PA 40:3

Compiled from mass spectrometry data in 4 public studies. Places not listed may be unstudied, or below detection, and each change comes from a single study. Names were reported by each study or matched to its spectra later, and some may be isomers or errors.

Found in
- dorsal root ganglion (Mus musculus)	1 study
- sciatic nerve (Mus musculus)	1 study
- RAW264.7 cells (Mus musculus)	1 study
- Neuro2A cells (Mus musculus)	1 study

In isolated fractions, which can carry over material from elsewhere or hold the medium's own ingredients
- RAW264.7 cells, mitochondria (Mus musculus)	1 study
- RAW264.7 cells, nucleus (Mus musculus)	1 study
- RAW264.7 cells, plasma membrane (Mus musculus)	1 study

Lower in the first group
- high cholesterol/high fat diet vs normal diet, both wild type — thioglycollate-elicited peritoneal macrophages of male mice — 2x (n=9)
- high cholesterol/high fat diet vs normal diet, both Ldlr knockout — thioglycollate-elicited peritoneal macrophages of male mice — 1.6x (n=9)